Title: Host pig proteins in feces of a young domestic pig at the end of a 30-day sampling period

Fresh feces were collected from healthy, mock-infected German Landrace pigs. The pigs were about eight weeks old at the start and were fed a wheat, barley and soy based diet. The frozen feces were cryo-homogenized, and proteins were extracted with TRIzol, separated by gel electrophoresis and analysed by mass spectrometry. This page covers almost entirely proteins made by the pig itself, which enter the gut through pancreatic and intestinal secretions, shed lining cells, immune cells and plasma.

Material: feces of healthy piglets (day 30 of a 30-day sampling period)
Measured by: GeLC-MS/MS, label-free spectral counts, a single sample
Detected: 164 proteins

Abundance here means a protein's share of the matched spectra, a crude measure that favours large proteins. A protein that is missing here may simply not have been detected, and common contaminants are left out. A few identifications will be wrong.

MPTX1 Pentraxin family member: 5.8%
A0A8D1GLA6 Triacylglycerol lipase: 4.6%
A0A8D1FX28 Keratin, type II cytoskeletal 8: 4.4%
A0A8D1Y974 Albumin: 4.2%
A0A480IFL7 Keratin, type I cytoskeletal 19: 2.9%
ACTB Actin, cytoplasmic 1: 2.8%
A0A480N5A6 Alpha-amylase: 2.4%
DMBT1 Scavenger receptor cysteine-rich domain-containing protein DMBT1: 2.1%
ATP5F1B ATP synthase subunit beta: 1.9%
IGHM Ig mu chain C region: 1.9%
MUC13 Mucin 13, cell surface associated: 1.8%
LOC100621820 chymotrypsin: 1.8%
IGHA IgA heavy chian constant region: 1.8%
A0A8D2CIJ1 Neprilysin: 1.6%
P62802 Histone H4: 1.6%
FCGBP Fc gamma binding protein: 1.6%
ANPEP Aminopeptidase N: 1.5%
CKMT1A Creatine kinase U-type, mitochondrial: 1.5%
ENPP3 Ectonucleotide pyrophosphatase/phosphodiesterase family member 3: 1.4%
P01846 Ig lambda chain C region: 1.3%
A0A4X1W4H6 Ig-like domain-containing protein: 1.3%
A0A8D0YRJ6 Calcium-activated chloride channel regulator 1: 1.3%
PNLIPRP2 Pancreatic lipase-related protein 2: 1.2%
FCN2 Ficolin-2: 1.2%
A0A8W4FC14 Ig-like domain-containing protein: 1.2%
A0A4X1VYT5 Ferritin: 1.1%
SERPINB6 Serpin B6: 1.1%
GP2 Glycoprotein 2: 1.1%
A0A8D1V635 Ubiquitin-like domain-containing protein: 0.9%
TF Serotransferrin: 0.88%
VDAC1 Non-selective voltage-gated ion channel VDAC1: 0.85%
ANXA2 Annexin A2: 0.83%
LOC100736733 Uncharacterized protein: 0.83%
A0A8D1XEM5 Olfactomedin 4: 0.8%
A0A4X1UFV5 Endoplasmic reticulum chaperone BIP: 0.8%
NAALADL1 Aminopeptidase NAALADL1: 0.8%
A0A8D0TYJ4 Lactoperoxidase: 0.78%
AZU1 Azurocidin: 0.73%
A0A8D1D8N6 Keratin, type I cytoskeletal 20: 0.71%
PRSS2 trypsin: 0.71%
Q95HD5 MHC class I antigen heavy chain: 0.71%
H2AC15 Histone H2A: 0.66%
H2BC9 Histone H2B: 0.66%
ENO1 Enolase 1 from Saccharomyces cerevisiae: 0.63%
ANXA4 Annexin A4: 0.61%
HSPA8 Heat shock protein family A (Hsp70) member 8: 0.61%
CDHR2 Cadherin-related family member 2: 0.61%
MYH14 Myosin heavy chain 14: 0.58%
C3S7K6 Protein S100-A9: 0.56%
CTRL Chymotrypsin like: 0.54%
DPEP1 Dipeptidase 1: 0.54%
C3 Complement C3: 0.54%
APOA1 Apolipoprotein A-I: 0.54%
ENPEP Glutamyl aminopeptidase: 0.51%
A0A8D1GNR5 Bactericidal permeability-increasing protein: 0.49%
A0A480YIE4 Acid sphingomyelinase-like phosphodiesterase: 0.49%
LOC100511607 Protein LEG1 homolog: 0.49%
SERPINB1 Leukocyte elastase inhibitor: 0.44%
ATP5F1A ATP synthase F(1) complex subunit alpha, mitochondrial: 0.44%
A0A8D1HBS5 Lactotransferrin: 0.44%
ASAH2 Neutral ceramidase: 0.41%
A0A8D0K004 Tyrosine 3-monooxygenase/tryptophan 5-monooxygenase activation protein zeta: 0.41%
CPA1 Carboxypeptidase A1: 0.41%
STOM Stomatin: 0.39%
EEF1A2 Eukaryotic translation elongation factor 1 alpha 2: 0.39%
ARF1 ADP ribosylation factor 1: 0.39%
A0A480VSC6 Alpha-1-antichymotrypsin: 0.39%
EFHD2 EF-hand domain family member D2: 0.39%
AGR2 Anterior gradient 2, protein disulphide isomerase family member: 0.36%
HSP90B1 Endoplasmin: 0.36%
HSP90AA1 Heat shock protein HSP 90-alpha: 0.34%
LOC100522404 Alkaline phosphatase: 0.34%
VDAC2 Non-selective voltage-gated ion channel VDAC2: 0.32%
SERPINA3-2 Alpha-1-antichymotrypsin 2: 0.32%
CELA1 Chymotrypsin-like elastase family member 1: 0.32%
CPB1 Carboxypeptidase B: 0.32%
PNLIP Pancreatic triacylglycerol lipase: 0.32%
A0A4X1W087 Cadherin-related family member 5: 0.29%
A0A8D0VWE9 Ig-like domain-containing protein: 0.29%
ZG16B Zymogen granule protein 16B: 0.29%
HBB Hemoglobin subunit beta: 0.29%
PMAP37 Antibacterial peptide PMAP-37: 0.29%
MUC2 Mucin 2, oligomeric mucus/gel-forming: 0.27%
RPS3 Small ribosomal subunit protein uS3: 0.27%
LGALS4 Galectin-4: 0.27%
RAB11A Ras-related protein Rab-11A: 0.27%
LOC102163838 Non-secretory ribonuclease-like: 0.27%
SERPINA1 Alpha-1-antitrypsin: 0.24%
PNLIPRP1 Triacylglycerol lipase: 0.24%
A0A4X1W4I1 Ig-like domain-containing protein: 0.24%
S100A12 Protein S100-A12: 0.24%
ELANE Elastase, neutrophil expressed: 0.24%
COX4I1 Cytochrome c oxidase subunit 4 isoform 1, mitochondrial: 0.24%
A0A4X1U5I4 glucuronosyltransferase: 0.22%
CTRB2 chymotrypsin: 0.22%
A0A8D0RRW8 Annexin: 0.22%
CEL Bile salt-activated lipase: 0.22%
CEACAM1 Ig-like domain-containing protein: 0.22%
A0A8D1X0H7 Histone H3: 0.22%
CHP1 Calcineurin like EF-hand protein 1: 0.22%
AHSG Alpha-2-HS-glycoprotein: 0.19%
A0A8D0ZSF0 Ferritin: 0.19%
A0A8D1WFH8 Ubiquitin-like domain-containing protein: 0.19%
CTSD Cathepsin D: 0.19%
A0A0E3M2Q4 Polymeric immunoglobulin receptor: 0.19%
A0A4X1UBS2 Calcium-activated chloride channel regulator 1: 0.19%
LOC110260994 CEA cell adhesion molecule 21: 0.19%
SERPINC1 Antithrombin-III: 0.19%
PDIA4 Protein disulfide-isomerase: 0.19%
XPNPEP2 Xaa-Pro aminopeptidase 2: 0.19%
CDH17 Cadherin-17: 0.19%
KRT18 Keratin 18: 0.19%
PLB1 Phospholipase B1, membrane-associated: 0.19%
SLC3A1 Amino acid transporter heavy chain SLC3A1: 0.17%
HPX Hemopexin: 0.17%
A0A4X1UWW9 Carboxypeptidase O: 0.17%
DSP Desmoplakin: 0.17%
NPM1 Nucleophosmin: 0.17%
MAN2B1 Alpha-mannosidase: 0.15%
A0A480WYE0 IgG heavy chain: 0.15%
LOC110255185 C-type lectin domain-containing protein: 0.15%
P12067 Lysozyme C-1: 0.15%
CDH1 Cadherin-1: 0.15%
VDAC3 Non-selective voltage-gated ion channel VDAC3: 0.15%
MPO Myeloperoxidase: 0.15%
CRISP3 Cysteine rich secretory protein 3: 0.15%
ANXA13 Annexin: 0.12%
A0A8D1UYE4 Angiotensin-converting enzyme: 0.12%
GPA33 Cell surface A33 antigen: 0.12%
PRTN3 Proteinase 3: 0.12%
C1QC Complement C1q C chain: 0.12%
Jup Junction plakoglobin: 0.12%
PHB2 Prohibitin: 0.12%
S100A8 Protein S100: 0.12%
PDCD6 Programmed cell death protein 6: 0.12%
BSG Basigin: 0.12%
LOC100622689 MHC class I antigen 1: 0.12%
LOC100157285 MICOS complex subunit: 0.12%
A0A8D1VKC8 Large ribosomal subunit protein eL20: 0.097%
C1QA Complement C1q subcomponent subunit A: 0.097%
grp-58 Protein disulfide-isomerase: 0.097%
A0A4X1VP71 C-type lectin domain-containing protein: 0.097%
TACSTD1 Epithelial cell adhesion molecule: 0.097%
S100A6 Protein S100-A6: 0.097%
FN1 Fibronectin: 0.097%
CFB Complement factor B: 0.073%
VIL1 Villin-1: 0.073%
GGT1 Glutathione hydrolase 1 proenzyme: 0.073%
ATP1B1 Sodium/potassium-transporting ATPase subunit beta-1: 0.073%
TMPRSS2 Transmembrane protease serine 2: 0.073%
SSR1 Translocon-associated protein subunit alpha: 0.073%
A0A8D0XHU9 Ectonucleoside triphosphate diphosphohydrolase 8: 0.073%
NDUFS3 NADH dehydrogenase [ubiquinone] iron-sulfur protein 3, mitochondrial: 0.073%
I3L6U3 Uncharacterized protein: 0.073%
ITGB1 Integrin beta-1: 0.073%
HSPD1 60 kDa heat shock protein, mitochondrial: 0.073%
PRDX1 Peroxiredoxin-1: 0.073%
C4A Complement C4A (Rodgers blood group): 0.073%
UGT1A6 glucuronosyltransferase: 0.073%
CA1 Carbonic anhydrase: 0.073%
PKP1 Plakophilin-1: 0.073%
ANXA5 Annexin: 0.073%
A0A8D1N9D4 Alpha-1-B glycoprotein: 0.073%
A0A4X1SK63 Ig-like domain-containing protein: 0.073%

Pancreatic digestive enzymes are prominent, including alpha-amylase, chymotrypsin, trypsin and pancreatic lipase-related protein 2, together with the zymogen-granule protein glycoprotein 2. Markers of shed intestinal epithelium (keratins 8, 19 and 20, MUC13, CDHR2, cadherin-17, aminopeptidase N) appear alongside secretory IgA and IgM, as do neutrophil proteins such as azurocidin, S100-A9 and S100-A12. The bacterial proteins that make up most protein identifications in feces are not part of this list. The percentages are each protein's share of the spectra assigned to these host proteins, not absolute amounts.